Title: VPS33 (Vacuolar protein-sorting-associated protein 33 homolog) in Arabidopsis thaliana

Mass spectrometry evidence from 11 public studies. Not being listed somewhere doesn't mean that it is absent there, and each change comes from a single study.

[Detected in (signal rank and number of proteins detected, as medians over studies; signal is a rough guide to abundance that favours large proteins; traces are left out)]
  whole plant  no. 2300 of 10000 (1 study)
  seedling  no. 2200 of 6100 (3 studies, 870 to 3900)
  shoot  no. 2300 of 5300 (2 studies, 1100 to 3500)
  root  no. 3000 of 6600 (3 studies, 2700 to 3300)
  seed  no. 3900 of 7800 (1 study)

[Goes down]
  96 h white light vs 0 h (etiolated) — whole seedlings of Arabidopsis thaliana Col-0 grown 3 days in the dark — 6.9x (n=3)
  nitrogen starvation vs control with nitrogen — Arabidopsis thaliana Col-0 plants — 1.8x (n=4)
  carbon starvation vs control with carbon, in atg5 knockout — Arabidopsis thaliana plants — 3x (n=4)
  nitrogen starvation vs control with nitrogen, in atg5 knockout — Arabidopsis thaliana plants — 4.4x (n=4)
  nitrogen starvation vs control with nitrogen, in atg7 knockout — Arabidopsis thaliana plants — 2.5x (n=4)
  nitrogen starvation vs control with nitrogen, in atg8 nine-gene mutant — Arabidopsis thaliana plants — 7.3x (n=4)